DLST (Dihydrolipoyllysine-residue succinyltransferase component of 2-oxoglutarate dehydrogenase complex, mitochondrial) in Sus scrofa

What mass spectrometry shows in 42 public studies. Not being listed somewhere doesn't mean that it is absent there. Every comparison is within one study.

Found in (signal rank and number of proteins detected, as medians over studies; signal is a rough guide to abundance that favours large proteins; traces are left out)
* left ventricle: #77 of 5000 (1 study)
* left atrium: #89 of 5200 (1 study)
* right atrium: #96 of 5200 (1 study)
* right ventricle: #95 of 5000 (1 study)
* heart: #91 of 1700 (3 studies, 55 to 170)
* heart left ventricle: #140 of 2400 (2 studies, 130 to 150)
* caudate nucleus: #200 of 5100 (1 study)
* longissimus dorsi muscle: #210 of 5100 (1 study)
* cerebral cortex: #230 of 4600 (1 study)
* heart: #140 of 1400 (1 study)
* pancreatic ductal organoids: #360 of 8300 (1 study)
* kidney: #230 of 3300 (1 study)
* anterior pituitary cells: #320 of 6400 (1 study)
* lung: #340 of 4600 (1 study)
* fermented sausage (Sus scrofa with Lactococcus lactis): #220 of 1900 (1 study)
* sperm: #220 of 1700 (1 study)
* sperm: #250 of 1800 (1 study)
* vocal fold: #260 of 1600 (1 study)
* IPEC-J2 cells (Sus scrofa with Salmonella enterica): #300 of 2100 (1 study)
* IPEC-J2 cells: #300 of 2000 (1 study)
* pancreas: #570 of 6500 (2 studies, 430 to 700)
* proximal colon: #460 of 3500 (1 study)
* peripheral blood mononuclear cells: #420 of 2800 (1 study)
* skeletal muscle: #340 of 1800 (4 studies, 210 to 420)
* liver: #520 of 3700 (2 studies, 340 to 700)
* skeletal muscle (thigh): #360 of 1700 (1 study)
* granulosa cells: #540 of 3700 (2 studies, 400 to 680)
* glomerulus: #330 of 1400 (1 study)
* jejunum: #330 of 1300 (1 study)
* distal colon: #520 of 3200 (1 study)
* skeletal muscle (upper arm): #370 of 1600 (1 study)
* biceps femoris muscle: #290 of 910 (1 study)
* retina: #250 of 630 (2 studies, 210 to 300)
* endometrium: #730 of 5100 (1 study)
* triceps brachii muscle: #330 of 950 (1 study)
* jejunum: #700 of 3500 (1 study)
* jejunum (Sus scrofa domesticus with Porcine epidemic diarrhea virus): #430 of 1300 (1 study)
* lung: #800 of 4200 (2 studies, 590 to 1000)
* duodenum: #750 of 3500 (1 study)
* breast: #590 of 2200 (1 study)
* small intestine submucosa: #520 of 1300 (1 study)
* skeletal muscle: #430 of 780 (1 study)
* cecum: #920 of 3500 (1 study)
* stomach pylorus: #870 of 3000 (1 study)
* muscle satellite cells: #820 of 2700 (1 study)
* airway leukocytes: #830 of 2400 (1 study)
* lung upper lobe: #960 of 2900 (1 study)
* liver: #700 of 1500 (1 study)
* lung lower lobe: #1000 of 3200 (1 study)
* artery: #830 of 2100 (1 study)
* stomach fundus: #1000 of 2400 (1 study)
* ileum: #1200 of 3300 (1 study)
* adenohypophysis: #1300 of 2600 (1 study)

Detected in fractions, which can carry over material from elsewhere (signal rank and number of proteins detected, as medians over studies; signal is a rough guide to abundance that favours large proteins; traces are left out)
* liver, microsomes: #98 of 1600 (1 study)
* liver, microsomes: #200 of 1800 (1 study)
* liver, cytosol: #240 of 1300 (1 study)
* kidney, cytosol: #360 of 1600 (1 study)
* gastric parietal cells, tubulovesicles: #530 of 2400 (1 study)

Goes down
* skeletal muscle of domestic pigs | DMD exon 52 deletion vs wild type, younger than 1 week | 1.7x (n=4)
* skeletal muscle (tibialis cranialis) of 3.5-month-old pigs | Duchenne muscular dystrophy model (DMD exon 52 deletion) vs wild type | 1.8x (n=3)